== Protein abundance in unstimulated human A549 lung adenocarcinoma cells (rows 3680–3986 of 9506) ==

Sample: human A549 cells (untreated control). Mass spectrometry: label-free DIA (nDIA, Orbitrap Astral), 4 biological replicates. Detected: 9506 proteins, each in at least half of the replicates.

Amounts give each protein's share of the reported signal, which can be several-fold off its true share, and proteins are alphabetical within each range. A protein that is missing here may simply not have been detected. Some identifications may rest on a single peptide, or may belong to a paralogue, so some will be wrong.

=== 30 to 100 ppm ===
gene	protein
ABCB6	ATP-binding cassette sub-family B member 6
ADAMTS9	A disintegrin and metalloproteinase with thrombospondin motifs 9
ATG16L1	Autophagy-related protein 16-1
CDK4	Cyclin-dependent kinase 4
CENPB	Major centromere autoantigen B
CLMN	Calmin
DHODH	Dihydroorotate dehydrogenase (quinone), mitochondrial
DNASE2	Deoxyribonuclease-2-alpha
HOOK3	Protein Hook homolog 3
KIF22	Kinesin-like protein KIF22
LDLRAP1	Low density lipoprotein receptor adapter protein 1
LYRM4	LYR motif-containing protein 4
MOB1A	MOB kinase activator 1A
MTCL1	Microtubule cross-linking factor 1
NT5DC3	5'-nucleotidase domain-containing protein 3
PDK1	[Pyruvate dehydrogenase (acetyl-transferring)] kinase isozyme 1, mitochondrial
PPIG	Peptidyl-prolyl cis-trans isomerase G
PPM1F	Protein phosphatase 1F
PPP2CB	Serine/threonine-protein phosphatase 2A catalytic subunit beta isoform
PRCP	Lysosomal Pro-X carboxypeptidase
PTPN9	Tyrosine-protein phosphatase non-receptor type 9
RARS2	Probable arginine--tRNA ligase, mitochondrial
RPS19BP1	Active regulator of SIRT1
RSL24D1	Probable ribosome biogenesis protein RLP24
SLC44A1	Choline transporter-like protein 1
STRN	Striatin
TMEM160	Transmembrane protein 160
TMEM230	Transmembrane protein 230
USP4	Ubiquitin carboxyl-terminal hydrolase 4
VIPAS39	Spermatogenesis-defective protein 39 homolog
WASHC3	WASH complex subunit 3
ZFYVE19	Abscission/NoCut checkpoint regulator

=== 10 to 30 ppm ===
gene	name
AAK1	AP2-associated protein kinase 1
AAR2	Protein AAR2 homolog
ACSL1	Long-chain-fatty-acid--CoA ligase 1
ACTR10	Actin-related protein 10
AGO2	Protein argonaute-2
AGPAT5	1-acyl-sn-glycerol-3-phosphate acyltransferase epsilon
AGRN	Agrin
AGTRAP	Type-1 angiotensin II receptor-associated protein
AIDA	Axin interactor, dorsalization-associated protein
AKT1	RAC-alpha serine/threonine-protein kinase
ANAPC2	Anaphase-promoting complex subunit 2
ANKLE2	Ankyrin repeat and LEM domain-containing protein 2
ANKZF1	tRNA endonuclease ANKZF1
ANLN	Anillin
AP4S1	AP-4 complex subunit sigma-1
APOOL	MICOS complex subunit MIC27
APP	Amyloid-beta precursor protein
APPL2	DCC-interacting protein 13-beta
ARAP1	Arf-GAP with Rho-GAP domain, ANK repeat and PH domain-containing protein 1
ARHGEF10	Rho guanine nucleotide exchange factor 10
ARRB1	Beta-arrestin-1
ASB9	Ankyrin repeat and SOCS box protein 9
ASCC1	Activating signal cointegrator 1 complex subunit 1
ATAD2	ATPase family AAA domain-containing protein 2
ATXN7L3B	Ataxin-7-like protein 3B
B3GAT3	Galactosylgalactosylxylosylprotein 3-beta-glucuronosyltransferase 3
BBLN	Bublin coiled-coil protein
BCAT1	Branched-chain-amino-acid aminotransferase, cytosolic
BCKDHA	2-oxoisovalerate dehydrogenase subunit alpha, mitochondrial
BCKDK	Branched-chain alpha-ketoacid dehydrogenase kinase
BOD1L1	Biorientation of chromosomes in cell division protein 1-like 1
BRAT1	Integrator complex assembly factor BRAT1
BRD3	Bromodomain-containing protein 3
BUD23	18S rRNA (guanine-N(7))-methyltransferase
C2CD5	C2 domain-containing protein 5
C5orf22	UPF0489 protein C5orf22
CASTOR2	Cytosolic arginine sensor for mTORC1 subunit 2
CBFB	Core-binding factor subunit beta
CCDC50	Coiled-coil domain-containing protein 50
CCDC9	Coiled-coil domain-containing protein 9
CCN1	CCN family member 1
CCNB1	G2/mitotic-specific cyclin-B1
CCZ1B/CCZ1	Vacuolar fusion protein CCZ1 homolog B
CDK10	Cyclin-dependent kinase 10
CDK6	Cyclin-dependent kinase 6
CDS2	Phosphatidate cytidylyltransferase 2
CERT1	Ceramide transfer protein
CHD1	Chromodomain-helicase-DNA-binding protein 1
CHTF18	Chromosome transmission fidelity protein 18 homolog
CKMT1A	Creatine kinase U-type, mitochondrial
CLASP2	CLIP-associating protein 2
CLCC1	Chloride channel CLIC-like protein 1
CMTM6	CKLF-like MARVEL transmembrane domain-containing protein 6
CNTN1	Contactin-1
COA4	Cytochrome c oxidase assembly factor 4 homolog, mitochondrial
COG2	Conserved oligomeric Golgi complex subunit 2
COG5	Conserved oligomeric Golgi complex subunit 5
COG7	Conserved oligomeric Golgi complex subunit 7
COMMD9	COMM domain-containing protein 9
COQ9	Ubiquinone biosynthesis protein COQ9, mitochondrial
CPT2	Carnitine O-palmitoyltransferase 2, mitochondrial
CREB1	Cyclic AMP-responsive element-binding protein 1
CREBBP	CREB-binding protein
CRYZL1	Quinone oxidoreductase-like protein 1
CTDP1	RNA polymerase II subunit A C-terminal domain phosphatase
CUSTOS	Protein CUSTOS
CYBC1	Cytochrome b-245 chaperone 1
DAB2	Disabled homolog 2
DCAF1	DDB1- and CUL4-associated factor 1
DCBLD2	Discoidin, CUB and LCCL domain-containing protein 2
DGCR8	Microprocessor complex subunit DGCR8
DIAPH2	Protein diaphanous homolog 2
DMAC1	Distal membrane-arm assembly complex protein 1
DNAJC13	DnaJ homolog subfamily C member 13
EEFSEC	Selenocysteine-specific elongation factor
EIF1AX	Eukaryotic translation initiation factor 1A, X-chromosomal
EIF2D	Eukaryotic translation initiation factor 2D
EIF4E2	Eukaryotic translation initiation factor 4E type 2
EMC4	ER membrane protein complex subunit 4
ERBB4	Receptor tyrosine-protein kinase erbB-4
ERG28	Ergosterol biosynthetic protein 28 homolog
EXD2	Exonuclease 3'-5' domain-containing protein 2
FAM114A1	Protein NOXP20
FAM98C	Protein FAM98C
FBLIM1	Filamin-binding LIM protein 1
FHIP2A	FHF complex subunit HOOK interacting protein 2A
FLYWCH2	FLYWCH family member 2
FTSJ1	tRNA (cytidine(32)/guanosine(34)-2'-O)-methyltransferase
GCC1	GRIP and coiled-coil domain-containing protein 1
GCSH	Glycine cleavage system H protein, mitochondrial
GHDC	GH3 domain-containing protein
GM2A	Ganglioside GM2 activator
GOLPH3	Golgi phosphoprotein 3
GTF2A1	Transcription initiation factor IIA subunit 1
GTF2E1	General transcription factor IIE subunit 1
GUSB	Beta-glucuronidase
H2AX	Histone H2AX
HAUS6	HAUS augmin-like complex subunit 6
HDHD3	Haloacid dehalogenase-like hydrolase domain-containing protein 3
HECTD3	E3 ubiquitin-protein ligase HECTD3
HELLS	Lymphoid-specific helicase
HGD	Homogentisate 1,2-dioxygenase
HLA-B	HLA class I histocompatibility antigen, B alpha chain
HMG20A	High mobility group protein 20A
HMGCL	Hydroxymethylglutaryl-CoA lyase, mitochondrial
HSD17B8	(3R)-3-hydroxyacyl-CoA dehydrogenase
INTS1	Integrator complex subunit 1
INTS3	Integrator complex subunit 3
IRF3	Interferon regulatory factor 3
ISCA1	Iron-sulfur cluster assembly 1 homolog, mitochondrial
ITGA1	Integrin alpha-1
ITGA5	Integrin alpha-5
ITPK1	Inositol-tetrakisphosphate 1-kinase
ITSN1	Intersectin-1
ITSN2	Intersectin-2
KCTD15	BTB/POZ domain-containing protein KCTD15
KDELR2	ER lumen protein-retaining receptor 2
KIAA1143	Uncharacterized protein KIAA1143
KIF13A	Kinesin-like protein KIF13A
KRT13	Keratin, type I cytoskeletal 13
L3HYPDH	Trans-3-hydroxy-L-proline dehydratase
LAMA5	Laminin subunit alpha-5
LARP7	La-related protein 7
LGALS3BP	Galectin-3-binding protein
LZTFL1	Leucine zipper transcription factor-like protein 1
MAD1L1	Mitotic spindle assembly checkpoint protein MAD1
MAP2K3	Dual specificity mitogen-activated protein kinase kinase 3
MAPKAPK2	MAP kinase-activated protein kinase 2
MAPKAPK3	MAP kinase-activated protein kinase 3
MDP1	Magnesium-dependent phosphatase 1
MEN1	Menin
METTL26	Methyltransferase-like 26
MFAP1	Microfibrillar-associated protein 1
MFN1	Mitofusin-1
MFN2	Mitofusin-2
MOSPD2	Motile sperm domain-containing protein 2
MSH3	DNA mismatch repair protein Msh3
MTIF2	Translation initiation factor IF-2, mitochondrial
MYH11	Myosin-11
MYO15B	Unconventional myosin-XVB
NAT14	Probable N-acetyltransferase 14
NCKIPSD	NCK-interacting protein with SH3 domain
NCOR2	Nuclear receptor corepressor 2
NDRG2	Protein NDRG2
NFIC	Nuclear factor 1 C-type
NHSL3	NHS-like protein 3
NME2P1	Putative nucleoside diphosphate kinase
NOL3	Nucleolar protein 3
NOP10	H/ACA ribonucleoprotein complex subunit 3
NPEPL1	Probable aminopeptidase NPEPL1
NRP1	Neuropilin-1
NUDT2	Bis(5'-nucleosyl)-tetraphosphatase [asymmetrical]
NUMBL	Numb-like protein
ORC3	Origin recognition complex subunit 3
OSBPL11	Oxysterol-binding protein-related protein 11
OSBPL3	Oxysterol-binding protein-related protein 3
PACSIN3	Protein kinase C and casein kinase substrate in neurons protein 3
PCF11	Pre-mRNA cleavage complex 2 protein Pcf11
PCNX4	Pecanex-like protein 4
PDIA5	Protein disulfide-isomerase A5
PEX19	Peroxisomal biogenesis factor 19
PHF14	PHD finger protein 14
PHF2	Lysine-specific demethylase PHF2
PHIP	PH-interacting protein
PHKB	Phosphorylase b kinase regulatory subunit beta
PI4K2A	Phosphatidylinositol 4-kinase type 2-alpha
PIGK	GPI-anchor transamidase
PIK3R4	Phosphoinositide 3-kinase regulatory subunit 4
PINX1	PIN2/TERF1-interacting telomerase inhibitor 1
PITHD1	PITH domain-containing protein 1
PKP2	Plakophilin-2
PLCG1	1-phosphatidylinositol 4,5-bisphosphate phosphodiesterase gamma-1
PNKP	Bifunctional polynucleotide phosphatase/kinase
PNPLA6	Patatin-like phospholipase domain-containing protein 6
POGLUT1	Protein O-glucosyltransferase 1
POGZ	Pogo transposable element with ZNF domain
POLA2	DNA polymerase alpha subunit B
POLR2D	DNA-directed RNA polymerase II subunit RPB4
PPIP5K2	Inositol hexakisphosphate and diphosphoinositol-pentakisphosphate kinase 2
PPP2R5A	Serine/threonine-protein phosphatase 2A 56 kDa regulatory subunit alpha isoform
PRKCI	Protein kinase C iota type
PRPF38A	Pre-mRNA-splicing factor 38A
PSMB8	Proteasome subunit beta type-8
PSMB9	Proteasome subunit beta type-9
PURB	Transcriptional regulator protein Pur-beta
RAB27A	Ras-related protein Rab-27A
RABGAP1	Rab GTPase-activating protein 1
RABGEF1	Rab5 GDP/GTP exchange factor
RAD18	E3 ubiquitin-protein ligase RAD18
RAP2B	Ras-related protein Rap-2b
RASA1	Ras GTPase-activating protein 1
RASAL1	RasGAP-activating-like protein 1
REPS1	RalBP1-associated Eps domain-containing protein 1
REXO4	RNA exonuclease 4
RFK	Riboflavin kinase
RGS10	Regulator of G-protein signaling 10
RIC8B	Chaperone Ric-8B
RIMOC1	RAB7A-interacting MON1-CCZ1 complex subunit 1
RNASEH2C	Ribonuclease H2 subunit C
RNF5	E3 ubiquitin-protein ligase RNF5
SDF2L1	Stromal cell-derived factor 2-like protein 1
SEL1L	Protein sel-1 homolog 1
SGSH	N-sulphoglucosamine sulphohydrolase
SGTB	Small glutamine-rich tetratricopeptide repeat-containing protein beta
SH2D4A	SH2 domain-containing protein 4A
SMAD2	Mothers against decapentaplegic homolog 2
SMAP1	Stromal membrane-associated protein 1
SMARCD2	SWI/SNF-related matrix-associated actin-dependent regulator of chromatin subfamily D member 2
SMC6	Structural maintenance of chromosomes protein 6
SMG1	Serine/threonine-protein kinase SMG1
SMYD3	Histone-lysine N-methyltransferase SMYD3
SNX15	Sorting nexin-15
SNX8	Sorting nexin-8
SPC24	Kinetochore protein Spc24
SPC25	Kinetochore protein Spc25
SPECC1	Cytospin-B
SPG21	Maspardin
SPTY2D1	Protein SPT2 homolog
SRPRA	Signal recognition particle receptor subunit alpha
STAG1	Cohesin subunit SA-1
STAG3	Cohesin subunit SA-3
STARD7	StAR-related lipid transfer protein 7, mitochondrial
STK10	Serine/threonine-protein kinase 10
STK17A	Serine/threonine-protein kinase 17A
STRIP1	Striatin-interacting protein 1
SUGP2	SURP and G-patch domain-containing protein 2
SYNE2	Nesprin-2
TACC3	Transforming acidic coiled-coil-containing protein 3
TAP1	Antigen peptide transporter 1
TARS2	Threonine--tRNA ligase, mitochondrial
TBC1D10B	TBC1 domain family member 10B
TBC1D23	TBC1 domain family member 23
TBL1X	F-box-like/WD repeat-containing protein TBL1X
TCAF1	TRPM8 channel-associated factor 1
TCP11L1	T-complex protein 11-like protein 1
TELO2	Telomere length regulation protein TEL2 homolog
TENT4A	Terminal nucleotidyltransferase 4A
TFIP11	Tuftelin-interacting protein 11
THOC5	THO complex subunit 5
THOC7	THO complex subunit 7
TIMM17B	Mitochondrial import inner membrane translocase subunit Tim17-B
TMA16	Translation machinery-associated protein 16
TMBIM6	Bax inhibitor 1
TMEM201	Transmembrane protein 201
TMEM87A	Transmembrane protein 87A
TOR1A	Torsin-1A
TRIM32	E3 ubiquitin-protein ligase TRIM32
TRIP4	Activating signal cointegrator 1
TRIQK	Triple QxxK/R motif-containing protein
TRRAP	Transformation/transcription domain-associated protein
TTC19	Tetratricopeptide repeat protein 19, mitochondrial
TTI1	TELO2-interacting protein 1 homolog
TYMP	Thymidine phosphorylase
UBAP2	Ubiquitin-associated protein 2
UBE2D1	Ubiquitin-conjugating enzyme E2 D1
UBE2G2	Ubiquitin-conjugating enzyme E2 G2
UBE2L6	Ubiquitin/ISG15-conjugating enzyme E2 L6
UBE2Q2	Ubiquitin-conjugating enzyme E2 Q2
UBE4B	Ubiquitin conjugation factor E4 B
UBR7	Putative E3 ubiquitin-protein ligase UBR7
UPP1	Uridine phosphorylase 1
URB1	Nucleolar pre-ribosomal-associated protein 1
VPS13A	Intermembrane lipid transfer protein VPS13A
VPS36	Vacuolar protein-sorting-associated protein 36
WASHC2A	WASH complex subunit 2A
WDR44	WD repeat-containing protein 44
WDR48	WD repeat-containing protein 48
WDR70	WD repeat-containing protein 70
WFS1	Wolframin
WIZ	Protein Wiz
XPNPEP3	Xaa-Pro aminopeptidase 3
XRN1	5'-3' exoribonuclease 1
YTHDC1	YTH domain-containing protein 1
ZRANB2	Zinc finger Ran-binding domain-containing protein 2
ZZEF1	Zinc finger ZZ-type and EF-hand domain-containing protein 1